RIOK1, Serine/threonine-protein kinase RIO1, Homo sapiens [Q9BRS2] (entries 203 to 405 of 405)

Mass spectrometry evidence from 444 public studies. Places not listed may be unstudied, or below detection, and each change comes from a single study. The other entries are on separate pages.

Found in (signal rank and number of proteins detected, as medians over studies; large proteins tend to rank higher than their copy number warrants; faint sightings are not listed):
- A549-hACE2 cells (Homo sapiens with Severe acute respiratory syndrome coronavirus 2) — no. 4000 of 6700 (1 study)
- Huh7 cells — no. 4300 of 7600 (7 studies, 3600 to 5000)
- Hs 578T cells — no. 3700 of 5800 (1 study)
- aortic smooth muscle cells — no. 3600 of 5300 (1 study)
- T47D cells — no. 3700 of 5600 (1 study)
- NCI-H660 cells — no. 4900 of 9500 (1 study)
- melanoma cells — no. 4300 of 7400 (1 study)
- SEM cells — no. 4500 of 8100 (1 study)
- bone marrow plasma cells — no. 3900 of 5900 (1 study)
- DU145 cells — no. 4000 of 6200 (2 studies, 3900 to 4000)
- A549-hACE2 cells — no. 4100 of 6700 (1 study)
- MNT-1 cells — no. 3800 of 5800 (2 studies, 2400 to 5300)
- urothelial cells (Homo sapiens with BK polyomavirus) — no. 4400 of 7500 (1 study)
- SW1463 cells — no. 4700 of 8600 (1 study)
- prostate cancer cells — no. 5000 of 9600 (1 study)
- BJ-5ta cells — no. 4100 of 6400 (1 study)
- hTERT RPE-1 cells — no. 4500 of 7800 (2 studies, 4400 to 4700)
- BE(2)-C cells — no. 4400 of 7400 (1 study)
- HT-29 cells — no. 4700 of 8300 (4 studies, 2900 to 5700)
- Huh7 cells (Homo sapiens with MERS coronavirus) — no. 4300 of 6900 (1 study)
- glioma stem cells — no. 4800 of 8500 (2 studies, 3500 to 6100)
- placenta barrier model — no. 4400 of 7000 (1 study)
- GAMG cells — no. 4300 of 6600 (1 study)
- luminal progenitor cells — no. 4000 of 5800 (1 study)
- Hep3B2.1-7 cells — no. 4300 of 6600 (1 study)
- LPS141 cells — no. 4300 of 6600 (1 study)
- VL-17A cells — no. 4100 of 6100 (1 study)
- MV4-11 cells — no. 4500 of 7400 (3 studies, 3900 to 4900)
- mobilized peripheral blood CD34+ cells — no. 4800 of 8300 (1 study)
- induced neurons — no. 4900 of 8100 (2 studies, 4300 to 5400)
- umbilical vein endothelial cells — no. 4400 of 6700 (1 study)
- urothelial cells — no. 4700 of 7500 (1 study)
- COR-L24 cells — no. 5000 of 8500 (1 study)
- articular chondrocytes — no. 4600 of 7200 (1 study)
- SNU-423 cells — no. 4500 of 6600 (1 study)
- mammary xenograft tumor (Homo sapiens with Mus musculus) — no. 5000 of 8100 (1 study)
- LNCaP cells — no. 4800 of 7700 (2 studies, 4200 to 5500)
- iPSC-derived macrophages — no. 5300 of 9100 (1 study)
- leukemic stem/progenitor cells — no. 4900 of 7800 (1 study)
- iPSC-derived endothelial cells — no. 4600 of 6700 (1 study)
- Ewing sarcoma cells — no. 4800 of 7300 (1 study)
- cholangiocytes — no. 4900 of 7500 (1 study)
- iPSC-derived astrocytes (Homo sapiens with JC polyomavirus) — no. 4900 of 7600 (1 study)
- head and neck squamous cell carcinoma tumor — no. 5500 of 9200 (1 study)
- skin organoid epidermis — no. 4800 of 7100 (1 study)
- KYSE-270 cells — no. 5200 of 8300 (1 study)
- CD34+ hematopoietic stem/progenitor cells — no. 4800 of 7000 (1 study)
- PC-3 cells — no. 5300 of 8300 (2 studies, 5100 to 5400)
- TT cells — no. 5200 of 8100 (1 study)
- renal proximal tubular epithelial cells (Homo sapiens with BK polyomavirus) — no. 5100 of 7500 (1 study)
- aortic endothelial cells — no. 5600 of 8600 (1 study)
- lung — no. 6000 of 9800 (2 studies, 5200 to 6800)
- gastric cancer cell lines — no. 5200 of 7500 (1 study)
- brain endothelial cells — no. 5700 of 8500 (1 study)

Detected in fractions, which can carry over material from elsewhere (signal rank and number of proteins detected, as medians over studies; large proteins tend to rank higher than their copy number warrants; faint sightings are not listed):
- K562 cells, NP-40-soluble fraction — no. 1400 of 5400 (1 study)

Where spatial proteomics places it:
- cytosol, including cytoskeleton — HCC827 cells, NCI-H322 cells, U251 cells
- ribosome — SGBS adipocytes, iNeurons
- proteasome — A549 cells

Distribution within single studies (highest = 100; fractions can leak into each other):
- HCC1187 cells 100, HCC1937 cells 83, BT-549 cells 71, HCC1954 cells 68, down to MCF7 cells 49
- MDA-MB-468 cells 100, BT-549 cells 76, HCC2157 cells 60, HCC1937 cells 60, down to SUM185PE cells 41
- induced pluripotent stem cells 100, RKO cells 74, HT-29 cells 47
- foreskin fibroblasts 100, embryonic stem cells 55, embryoid bodies 38
- foreskin fibroblasts 100, embryonic stem cells 58, embryoid bodies 34
- KG-1 cells 100, SKM-1 cells 61, UT-7 cells 56, MM6 cells 44, down to MM1 cells 16
- SH-4 cells 100, A375 cells 97, SK-MEL-3 cells 89, G-361 cells 87, down to RPMI-7951 cells 45
- HEK293T cells 100, Jurkat cells 82, SK-N-AS cells 54, CAL-33 cells 43
- HEK293T cells 100, HCT116 cells 83, U2OS cells 40, RPE1 cells 36
- HepG2 cells 100, HLF cells 92, HLE cells 81, PH5CH hepatocytes 65, down to PLC/PRF/5 cells 25
- K562 cells 100, Jurkat cells 99, NCI-H2030 cells 79, NCI-H1975 cells 67, down to MCF7 cells 30
- MIA PaCa-2 cells 100, SW1990 cells 77, PANC-1 cells 71, Panc 10.05 cells 34, down to AsPC-1 cells 5
- K562 cells 100, RKO cells 56, HepG2 cells 38, MCF7 cells 38, down to LNCaP cells 5
- HepG2 cells 100, HLF cells 91, HLE cells 81, PH5CH-LTm cells 66, down to PLC/PRF/5 cells 25

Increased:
- CR-1-31-B (10 nM, 36 h) vs DMSO [BRAF-inhibitor-resistant human A375R melanoma cells selected with PLX4032]: 2x (n=4)
- EBV infection (2 days) vs uninfected [primary B cells isolated from human peripheral blood and cultured]: 2.6x (n=3)
- EBV infection (4 days) vs uninfected [primary B cells isolated from human peripheral blood and cultured]: 2x (n=3)
- EBV infection (7 days) vs uninfected [primary B cells isolated from human peripheral blood and cultured]: 1.8x (n=3)
- doxycycline-induced EWSR1-ERG knockdown vs untreated [human CHLA-25 Ewing sarcoma cells with doxycycline-inducible EWSR1-ERG shRNA]: 1.7x (n=3)
- induced hepatocytes vs iPSCs, both control [induced hepatocytes differentiated from human iPSCs in culture vs human induced pluripotent stem cells]: 2.8x (n=5)
- passage 0 vs day 17 of differentiation [human induced pluripotent stem cells differentiated into keratinocytes in culture]: 1.8x (n=5)
- chronic BRAF-inhibitor resistant vs parental, both DMSO-treated [human K029A melanoma cells]: 1.6x (n=3)
- hepatocellular carcinoma tumor vs adjacent non-tumor tissue [liver tissue from patients with hepatocellular carcinoma]: 1.9x (n=124)
- stimulation (anti-CD3/CD28, IL-12, IL-18, 18 h) vs IL-2 only [IL-2 expanded human MAIT cells isolated from blood and cultured]: 2x (n=4)
- FGF2 (24 h) vs control [human MCF-7 breast cancer cells]: 1.7x (n=3)
- FGF4 (24 h) vs control [human MCF-7 breast cancer cells]: 1.7x (n=3)
- VZV infection (48 h) vs uninfected [human SK-N-BE2 neuroblastoma cells]: 1.6x (n=12)
- chronic vs acute stimulation at day 6 [in vitro stimulated primary human T cells]: 2.3x (n=3)

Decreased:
- DZNep vs vehicle, SARS-CoV infected [human A549-ACE2 cells]: quantified only in SARS-CoV vehicle (n=4)
- DZNep vs vehicle, SARS-CoV-2 infected [human A549-ACE2 cells]: 1.8x (n=4)
- triple-negative breast tumor vs matched adjacent non-tumor tissue [surgically resected breast tissue from patients with triple-negative breast cancer]: 2x (n=9)
- cortical organoids (IDMA medium) vs undifferentiated iPSCs [10-week cortical organoids differentiated from human induced pluripotent stem cells vs human induced pluripotent stem cells (UCLiOO017-A-1 line)]: 4.2x (n=3)
- leader vs follower subpopulation [conditioned medium of human H1299 leader subpopulation cells vs conditioned medium of human H1299 follower subpopulation cells]: 30x (n=4)
- embryoid body differentiation vs undifferentiated stem cells [embryoid bodies differentiated from human H9 embryonic stem cells vs human H9 embryonic stem cells]: 1.4x (n=3)
- embryoid body differentiation vs undifferentiated stem cells [embryoid bodies differentiated from human HS980 embryonic stem cells vs human HS980 embryonic stem cells]: 1.7x (n=3)
- YRDC knockdown vs control knockdown, both in high threonine medium [human GSC456 glioblastoma stem cells]: 1.7x (n=4)
- gefitinib-resistant HCC827/GR vs parental HCC827 [human HCC827 lung adenocarcinoma cells]: 1.6x (n=3)
- TGFB1 (10 ng/mL, 48 h) vs untreated [human HCCLM3 hepatocellular carcinoma cells]: 2.1x (n=3)
- CSC-enriched spheroids in serum-free 3D culture vs adherent parental cells in serum-containing medium [human HCT116 colorectal cancer cells]: 2.6x (n=3)
- chronic heat stress 39 °C for 4 days vs 37 °C, Hsp90α knockout [human HEK293T cells]: 1.6x (n=3)
- chronic heat stress 39 °C for 1 day vs 37 °C, Hsp90β knockout [human HEK293T cells]: 1.5x (n=3)
- chronic heat stress 39 °C for 4 days vs 37 °C, Hsp90β knockout [human HEK293T cells]: 1.8x (n=3)
- DMAC1 knockout vs wild type [human HEK293T cells]: 1.9x (n=3)
- cysteine-free medium vs complete medium (24 h) [human HEK293T cells]: 1.8x (n=4)
- 14 days on 2D polystyrene vs day 0 [CD34-positive hematopoietic stem cells from mobilized peripheral blood of healthy donors, expanded in vitro]: 2.5x (n=4)
- 14 days on 3D PDMS scaffolds vs day 0 [CD34-positive hematopoietic stem cells from mobilized peripheral blood of healthy donors, expanded in vitro]: 2x (n=4)
- narciclasine (24 h) vs DMSO [human HMC3 microglial cells]: 2.4x (n=3)
- Torin2 (24 h) vs DMSO [human HMC3 microglial cells]: 2x (n=3)
- miR-940 overexpression vs control pre-miR transfection [human HT-1080 fibrosarcoma cells]: 1.7x (n=4)
- day 7 vs day 0 of differentiation [human imBMEP-A immortalized bone marrow erythroid progenitor cells]: 9.3x (n=8)
- PHLDA1 silencing vs control shRNA [human IMR-32 neuroblastoma cells stably transduced with shRNA lentivirus]: 1.8x (n=5)
- replicative senescent vs proliferative [NP-40-soluble fraction of human IMR90 lung fibroblasts]: 1.6x (n=4)
- day 1 vs day 0 of neuronal differentiation [H9 human embryonic stem cells differentiating into induced neurons by NGN2 induction]: 2.1x (n=2)
- day 2 vs day 0 of neuronal differentiation [H9 human embryonic stem cells differentiating into induced neurons by NGN2 induction]: 3.1x (n=2)
- day 4 vs day 0 of neuronal differentiation [H9 human embryonic stem cells differentiating into induced neurons by NGN2 induction]: 3.4x (n=2)
- day 6 vs day 0 of neuronal differentiation [H9 human embryonic stem cells differentiating into induced neurons by NGN2 induction]: 3.1x (n=2); this study has 3 more such comparisons
- day 7 of neuronal induction vs undifferentiated iPSCs [human iPSC-derived cells carrying doxycycline-inducible NGN2, cultured feeder-free]: 1.9x (n=3)
- day 14 of neuronal induction vs undifferentiated iPSCs [human iPSC-derived cells carrying doxycycline-inducible NGN2, cultured feeder-free]: 1.8x (n=3)
- day 60 vs day 5 of maturation, wild type [human iPSC-derived cardiomyocytes]: 4.4x (n=3)
- day 17 of differentiation vs day 0 [human induced pluripotent stem cells differentiated into keratinocytes in culture]: 3.8x (n=5)
- day 3 of neuronal differentiation vs undifferentiated iPSCs [human KOLF2.1J iPSCs differentiated into neurons in culture]: 1.8x (n=5)
- day 7 of neuronal differentiation vs undifferentiated iPSCs [human KOLF2.1J iPSCs differentiated into neurons in culture]: 2.2x (n=5)
- day 10 of neuronal differentiation vs undifferentiated iPSCs [human KOLF2.1J iPSCs differentiated into neurons in culture]: 2.3x (n=5)
- day 14 of neuronal differentiation vs undifferentiated iPSCs [human KOLF2.1J iPSCs differentiated into neurons in culture]: 2.5x (n=5); this study has 2 more such comparisons
- day 5 vs day 0 of doxycycline-induced NGN3 differentiation [human NGN3-inducible iPSC-derived neurons (NGN3m line) differentiated in culture]: 2x (n=3)
- day 5 vs day 3 of doxycycline-induced NGN3 differentiation [human NGN3-inducible iPSC-derived neurons (NGN3m line) differentiated in culture]: 1.5x (n=3)
- day 11 of differentiation vs day 0 iPSCs [human Ff-I01 iPSCs differentiated into hepatocyte-like cells in 2D culture]: 1.9x (n=3)
- day 13 of differentiation vs day 0 iPSCs [human Ff-I01 iPSCs differentiated into hepatocyte-like cells in 2D culture]: 2.1x (n=3)
- day 21 of differentiation vs day 0 iPSCs [human Ff-I01 iPSCs differentiated into hepatocyte-like cells in 2D culture]: 1.9x (n=3)
- PMA vs untreated, in SNORD127-inactivated cells [human K562 cells with SNORD127 gene inactivated]: 2.7x (n=3)
- PMA vs untreated, in SNORD98-inactivated cells [human K562 cells with SNORD98 gene inactivated]: 2.1x (n=4)
- PMA vs untreated, in SNORD91A-inactivated cells [human K562 cells with SNORD91A gene inactivated]: 2.2x (n=4)
- differentiation day 1 (24 h) vs proliferating myoblasts (day -1) [immortalized human KM155C25 skeletal muscle satellite cells]: 1.4x (n=3)
- 10 nM R1881 vs ethanol vehicle [human LNCaP cells grown in charcoal-stripped serum medium]: 1.9x (n=3)
- day 15 of differentiation vs day 0, wild type [human LUHMES cells differentiated towards neurons in culture]: 4.7x (n=3)
- TGF-β1 (10 days) vs untreated [human MCF10A cells]: 1.5x (n=2)
- STARD7 shRNA knockdown vs control shRNA [human MCF7 breast cancer cells]: 1.7x (n=3)
- long-term estrogen-deprived (LTED) cells in their own estrogen-free medium vs parental cells in normal medium [human MCF7 breast cancer cells]: 2.1x (n=3)
- long-term estrogen deprivation vs parental regular medium [human MCF7 breast cancer cells]: 2.1x (n=3)
- palbociclib (7 days) vs DMSO, in serum-containing medium [human MDA-MB-231 breast cancer cells]: 2.3x (n=2)
- palbociclib (7 days) vs DMSO, serum-free medium for the last 24 h [human MDA-MB-231 breast cancer cells]: 1.8x (n=3)
- radioresistant vs parental (radiosensitive) [human MDA-MB-231 triple-negative breast cancer cells]: 1.9x (n=3)
- doxycycline-induced EWSR1-FLI1 knockdown vs untreated [human MHH-ES-1 Ewing sarcoma cells with doxycycline-inducible EWSR1-FLI1 shRNA]: 1.6x (n=3)
- dexamethasone plus spironolactone 10 µM vs solvent control [human MM1.S multiple myeloma cells]: 1.7x (n=4)
- 100 nM crenolanib vs DMSO control [human MOLM-14 acute myeloid leukemia cells]: 1.4x (n=3)
- RMC-7977 (168 h) vs DMSO [human PANC-1 pancreatic cancer cells]: 1.5x (n=3)
- 500 nM brequinar (7 days) vs DMSO [human PaTu-8902 pancreatic cancer cells]: 1.4x (n=3)
- 5 uM brequinar (7 days) vs DMSO [human PaTu-8902 pancreatic cancer cells]: 1.5x (n=3)
- 5 uM brequinar (24 h) vs DMSO [human PaTu-8988T pancreatic cancer cells]: 1.8x (n=3)
- PC3 prostate cancer cells vs benign RWPE-1 cells, both in MEM [human PC3 prostate cancer cells vs human RWPE-1 benign prostate epithelial cells]: 1.9x (n=3)
- day 3 vs day 0 of neuronal induction, 2D culture [human ReNcell neural stem cells differentiated into neurons]: 1.7x (n=2)
- day 8 vs day 0 of neuronal induction, 2D culture [human ReNcell neural stem cells differentiated into neurons]: 2.1x (n=2)
- day 18 vs day 0 of neuronal induction, 2D culture [human ReNcell neural stem cells differentiated into neurons]: 1.6x (n=2)
- day 3 vs day 0 of neuronal induction, 3D culture [human ReNcell neural stem cells differentiated into neurons]: 1.5x (n=2)
- differentiated vs undifferentiated, wild type [human SH-SY5Y neuroblastoma cells]: 1.9x (n=3)
- retinoic acid in 10% FBS for 6 days vs undifferentiated [human SH-SY5Y neuroblastoma cells]: 2.3x (n=3)
- retinoic acid then retinoic acid plus TPA in 10% FBS for 6 days vs undifferentiated [human SH-SY5Y neuroblastoma cells]: 3.2x (n=3)
- retinoic acid in 3% FBS for 6 days vs undifferentiated [human SH-SY5Y neuroblastoma cells]: 2.6x (n=3)
- retinoic acid then retinoic acid plus TPA in 3% FBS for 6 days vs undifferentiated [human SH-SY5Y neuroblastoma cells]: 2.6x (n=3)
- 3D culture vs 2D culture [human SK-HEP-1 hepatocellular carcinoma cells]: 1.7x (n=4)
- hypoxia vs normoxia, both at pH 7.4 [human SW1222 colorectal cancer cells]: 1.7x (n=3)
- hypoxia vs normoxia, both at pH 6.4 [human SW1222 colorectal cancer cells]: 1.6x (n=3)
- PMA-differentiated M0 macrophages vs undifferentiated THP-1 monocytes [PMA-differentiated human THP-1 macrophages vs human THP-1 cells]: 1.6x (n=3)
- 2% DMSO vs N2B27 medium without DMSO [human naive pluripotent stem cells differentiated in 2D culture toward trophectoderm]: 1.6x

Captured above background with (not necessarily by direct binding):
- IL-12alpha co-IP vs empty vector, both UV-irradiated [co-immunoprecipitates from transfected human cells]: 3.4x (n=3)
- IL-23alpha co-IP vs empty vector, both UV-irradiated [co-immunoprecipitates from transfected human cells]: 4x (n=3)
- BirA-ADAR1 p150 vs BirA-GFP, untreated [BioID proximity-labeling pull-downs from human Flp-In T-REx 293 cells]: quantified only in p150 untreated (n=3)
- BirA-ADAR1 p150 vs BirA-GFP, both interferon alpha 2a treated [BioID proximity-labeling pull-downs from human Flp-In T-REx 293 cells]: quantified only in p150 IFN (n=3)
- BirA-ADAR1 p150 vs BirA-GFP, both poly(I:C) treated [BioID proximity-labeling pull-downs from human Flp-In T-REx 293 cells]: 2x (n=3)
- BirA-ADAR1 p150 EAA mutant vs BirA-GFP, both interferon alpha 2a treated [BioID proximity-labeling pull-downs from human Flp-In T-REx 293 cells]: quantified only in p150 EAA IFN (n=3)
- wild-type FUBI-eS30-StHA pull-down vs HASt-GFP pull-down [StrepTactin pull-downs from human HEK293 Flp-In T-REx cells]: quantified only in FUBI-eS30 WT (n=3)
- G73,74A FUBI-eS30-StHA pull-down vs HASt-GFP pull-down [StrepTactin pull-downs from human HEK293 Flp-In T-REx cells]: quantified only in G73,74A mutant (n=3)
- G74V FUBI-eS30-StHA pull-down vs HASt-GFP pull-down [StrepTactin pull-downs from human HEK293 Flp-In T-REx cells]: quantified only in G74V mutant (n=3)
- TurboID-UPF3B wild type vs TurboID control [proximity-labelled proteins in human Flp-In T-REx 293 UPF3B knockout cells]: quantified only in UPF3B wild type (n=3)
- EHMT2-BirA*Flag pull-down vs BirA*Flag alone [streptavidin pull-downs from human HEK293 cells]: 15x (n=3)
- wild-type eGFP-FUS co-IP vs FLAG-eGFP control co-IP [anti-GFP co-IPs from human HEK293T cells expressing eGFP-tagged proteins]: quantified only in WT FUS (n=3)
- GFP-WDFY2 pull-down vs GFP alone [GFP-Trap pull-downs from human hTERT-RPE1 cells stably expressing GFP-WDFY2 vs GFP-Trap pull-downs from human hTERT-RPE1 cells stably expressing GFP]: quantified only in GFP-WDFY2 (n=3)
- anti-FUS IP vs anti-Flag control IP, wild-type, RNase-treated lysate [immunoprecipitates from human induced pluripotent stem cells]: quantified only in WT RNase FUS IP (n=3)
- EV RNA-tagged pull-down vs control, 1 h co-incubation [RNA-binding protein pull-downs from human Jurkat T cells co-incubated with EVs from RBE cells]: 2.6x (n=3)
- EV RNA-tagged pull-down vs control, 3 h co-incubation [RNA-binding protein pull-downs from human Jurkat T cells co-incubated with EVs from RBE cells]: 3.8x (n=3)
- V5-CT45 pull-down vs V5 alone [anti-V5 pull-downs from human OVCAR5 ovarian cancer cells]: quantified only in OVCAR5 V5-CT45 (n=3)

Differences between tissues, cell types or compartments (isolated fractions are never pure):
- fibroblasts vs iPSCs [Homo sapiens]: 1.6x lower (n=3)
- foreskin fibroblasts vs H9 embryonic stem cells [Homo sapiens]: 1.8x higher (n=3)
- foreskin fibroblasts vs HS980 embryonic stem cells [Homo sapiens]: 1.7x higher (n=3)
- nuclear fraction vs cytoplasmic fraction [Homo sapiens HEK293F cells]: 2.4x lower (n=4)
- microsomes vs cell lysate [human HEK293T cells expressing cleavable epitope-tagged SEC61b]: 1.4x lower (n=3)
- HepG2 cells vs PH5CH hepatocytes [Homo sapiens]: 1.5x higher (n=3)
- HT-29 cells vs iPSCs [Homo sapiens]: 2.1x lower (n=3)
- hiPS cells vs HEK293 cells, both carrying inducible KRAB-dCas9 [Homo sapiens]: 2.3x lower (n=3)
- 100,000 g pellet vs 10,000 g pellet [extracellular vesicles from conditioned medium of human Jurkat cells]: 1.9x lower (n=3)
- nucleus vs cytosol [human neural stem cells]: 1.6x lower (n=4)
- RKO cells vs iPSCs [Homo sapiens]: 1.4x lower (n=3)

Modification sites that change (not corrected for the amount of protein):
- S21 phosphorylation (Q9BRS2): MRTX1257 (24 h) vs DMSO [human MIA PaCa-2 pancreatic cancer cells]: 1.5x lower (n=4)
- S22 phosphorylation (Q9BRS2): 30 min anti-IgM stimulation vs unstimulated, both with DMSO solvent [human BL-2 Burkitt lymphoma cells]: 1.3x lower (n=2)
- S22 phosphorylation (Q9BRS2): 10% serum (10 min) vs untreated [human BT-474 cells]: 1.5x higher (n=4)
- S22 phosphorylation (Q9BRS2): activation for 6 h vs unstimulated [human Jurkat T cells]: 1.8x lower (n=3)
- S22 phosphorylation (Q9BRS2): differentiated adipocytes (solvent) vs preadipocytes [differentiated human SGBS adipocytes at day 12 vs human SGBS preadipocytes]: 1.8x higher (n=4)
- S22 phosphorylation (Q9BRS2): additional 10% serum (10 min) vs untreated [human SU-DHL-4 cells]: 9.3x higher (n=4)
- S22 phosphorylation (Q9BRS2): MRTX1257 (24 h) vs DMSO [human SW837 colorectal cancer cells]: 1.3x lower (n=4)
- S22 phosphorylation (Q9BRS2): MRTX1257 (72 h) vs DMSO [human SW837 colorectal cancer cells]: 1.5x lower (n=4)
- S24 phosphorylation (Q9BRS2): 2 µM rosiglitazone vs solvent control [differentiated human SGBS adipocytes at day 12]: 2.2x lower (n=4)
- S24 phosphorylation (Q9BRS2): differentiated adipocytes (solvent) vs preadipocytes [differentiated human SGBS adipocytes at day 12 vs human SGBS preadipocytes]: 3.2x higher (n=4)
- S477 phosphorylation (Q9BRS2): 30 min anti-IgM stimulation vs unstimulated, both with DMSO solvent [human BL-2 Burkitt lymphoma cells]: 1.4x higher (n=2)
- T107 phosphorylation (Q9BRS2): 30 min anti-IgM stimulation vs unstimulated, both with DMSO solvent [human BL-2 Burkitt lymphoma cells]: 4.7x lower (n=2)
- Y466 phosphorylation (Q9BRS2): 30 min anti-IgM stimulation vs unstimulated, both with DMSO solvent [human BL-2 Burkitt lymphoma cells]: 1.4x higher (n=2)